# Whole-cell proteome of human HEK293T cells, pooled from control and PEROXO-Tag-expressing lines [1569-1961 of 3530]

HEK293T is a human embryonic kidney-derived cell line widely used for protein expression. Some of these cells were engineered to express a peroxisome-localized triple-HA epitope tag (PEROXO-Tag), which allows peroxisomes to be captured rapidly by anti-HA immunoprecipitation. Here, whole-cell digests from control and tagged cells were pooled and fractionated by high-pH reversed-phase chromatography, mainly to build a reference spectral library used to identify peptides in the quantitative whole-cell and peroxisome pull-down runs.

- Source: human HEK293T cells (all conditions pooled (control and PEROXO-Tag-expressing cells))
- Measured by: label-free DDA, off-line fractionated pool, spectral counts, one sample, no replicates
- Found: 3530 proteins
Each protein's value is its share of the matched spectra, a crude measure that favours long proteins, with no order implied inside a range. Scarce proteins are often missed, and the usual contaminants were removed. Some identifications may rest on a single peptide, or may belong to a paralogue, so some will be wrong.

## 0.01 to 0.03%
- AAGAB
- AAMP
- ABCB10
- ABHD11
- ABRAXAS2
- ACOT1
- ACSL4
- ACTR10
- ADD3
- ADNP
- AKAP1
- AKAP8L
- AKR1A1
- AKT1S1
- ALDH5A1
- ALDOC
- ALG11
- ALG5
- ANKHD1
- ANP32E
- ANXA4
- AP2A2
- APIP
- AQR
- ARF5
- ARL2
- ARL6IP4
- ARPC3
- ATP5F1EP2
- ATP5MF
- ATP6V0A1
- ATP6V1G1
- BABAM1
- BAG3
- BAIAP2
- BAX
- BCCIP
- BCKDHA
- BDH2
- BLMH
- BNIP1
- BOP1
- BUB1B
- BYSL
- C9orf78
- CASP7
- CBX2
- CCDC117
- CCDC137
- CCDC25
- CCDC43
- CCDC93
- CCNB1
- CDK4
- CDK9
- CDS2
- CDV3
- CHD1
- CHD1L
- CHEK1
- CHMP1B
- CISD2
- CKAP2
- CLPTM1
- CNNM4
- CNOT3
- COA3
- COA7
- COASY
- COG5
- COPS2
- COPS6
- COPS7A
- CORO1B
- CORO7
- COX5B
- CRELD2
- CRK
- CRNKL1
- CRYZ
- CSK
- CTBP1
- CTBP2
- CTCF
- CTU2
- CWF19L1
- CYB5R1
- CYC1
- DCAKD
- DCP1A
- DDX24
- DDX41
- DDX50
- DFFA
- DHRS7
- DHX29
- DHX57
- DLG1
- DLGAP5
- DNAJC10
- DNAJC11
- DNPH1
- DOCK7
- DPP3
- DPYSL5
- DRG2
- DTD1
- DUS3L
- DVL2
- DYNC2H1
- ECI2
- EHD1
- EHD4
- EI24
- EIF2A
- EIF2D
- EIF4A2
- EIF6
- ELOB
- ELOC
- EMC2
- EPB41L3
- ERC1
- EXOC1
- EXOC4
- F11R
- FAM50A
- FBL
- FDX1
- FERMT2
- FHOD1
- FLNC
- FLOT2
- FLYWCH2
- FNDC3A
- GABARAPL2
- GALNT2
- GBF1
- GCLC
- GET3
- GK3
- GLUL
- GMPPB
- GNL1
- GNPDA1
- GOLGA4
- GPX4
- GTF2B
- GTF3C3
- GTPBP3
- HACD3
- HDAC1
- HEBP2
- HIBCH
- HMBS
- HMGA1
- HNRNPH3
- HOOK1
- HSPB1
- HTT
- IFT27
- IGF2BP2
- ILK
- ILVBL
- INTS1
- JAGN1
- KDM1A
- KHDC4
- KPNA1
- KPNA3
- LANCL1
- LARP4
- LARP7
- LIMD1
- LLGL1
- LRRC41
- LSG1
- LYPLA1
- LYPLAL1
- MAD1L1
- MAIP1
- MANF
- MARK2
- MAZ
- MED23
- MED8
- METTL13
- MFN2
- MGST1
- MICALL1
- MICU1
- MMTAG2
- MOB1A
- MPI
- MRPL17
- MRPL19
- MRPL20
- MRPL23
- MRPL3
- MRPL38
- MRPL40
- MRPL43
- MRPL58
- MRPS18A
- MRPS25
- MRRF
- MSH3
- MT-ATP6
- MTA1
- MTCH2
- MTR
- MYCBP2
- MYH14
- MYO6
- NAA25
- NBAS
- NCAM1
- NCBP1
- NDC80
- NDUFA2
- NDUFA4
- NDUFB6
- NDUFB9
- NDUFS8
- NDUFV3
- NELFE
- NFS1
- NHERF1
- NHP2
- NIBAN2
- NIPSNAP2
- NLN
- NMD3
- NSMCE3
- NTMT1
- NUDCD3
- NUP188
- OCIAD1
- ORC4
- OSBP
- OSGEP
- OXA1L
- PABPN1
- PAF1
- PANK4
- PBDC1
- PCYT1A
- PCYT2
- PDCD10
- PDPR
- PFKM
- PGLS
- PHAX
- PIN4
- PLCG1
- PLOD3
- PLPBP
- PLRG1
- PM20D2
- PNN
- PNO1
- POLD3
- POLR1B
- POLR1E
- POLR2A
- PPAN
- PPCS
- PPM1A
- PPP1R8
- PPP2R1B
- PPP6R1
- PPWD1
- PRIM1
- PRKACA
- PRKAG1
- PRPF3
- PRPF38B
- PRPF40A
- PRRC1
- PSMF1
- PSMG2
- PTCD1
- PTPN23
- PURA
- PWP1
- PYCR1
- RAB18
- RAB4A
- RAB5A
- RAB6A
- RABL6
- RAD18
- RAD50
- RALA
- RALY
- RB1
- RBBP5
- RBBP6
- RBM17
- RDH14
- REPS1
- REXO2
- RFC1
- RFC3
- RLIG1
- ROCK1
- RPRD1A
- RPS6KA3
- RTN3
- RTN4
- SAP30BP
- SARS2
- SART1
- SCAF4
- SCAMP3
- SCO1
- SDF2L1
- SDF4
- SDR39U1
- SEC24A
- SERF2
- SH3BGRL
- SH3GLB1
- SLC16A1
- SLC27A4
- SLC6A15
- SLC7A1
- SMARCAD1
- SNRPD3
- SNX27
- SNX6
- SON
- SORT1
- SPART
- SPG21
- SSU72
- STAMBP
- STAT1
- STEEP1
- STRN
- SUGP2
- SUPT6H
- TACC3
- TACO1
- TBC1D15
- TCAF1
- TERF2IP
- TFB2M
- TGOLN2
- THNSL1
- TIA1
- TMA16
- TMED5
- TMED9
- TMEM43
- TOMM20
- TPD52
- TPMT
- TRA2B
- TRIM24
- TRIM25
- TRIP12
- TRIR
- TRMT5
- TRUB1
- TSG101
- TSR2
- TUBGCP2
- TXNDC12
- UBA3
- UBA5
- UBE3A
- UBE4A
- UBFD1
- UBL4A
- UBR7
- UFM1
- UQCRQ
- USP24
- UTP25
- VPS18
- VPS25
- VPS26B
- VPS45
- VTA1
- WASHC5
- WDR77
- YKT6
- YY1
- ZC3H14
- ZNF207
- ZNF428
- ZNF768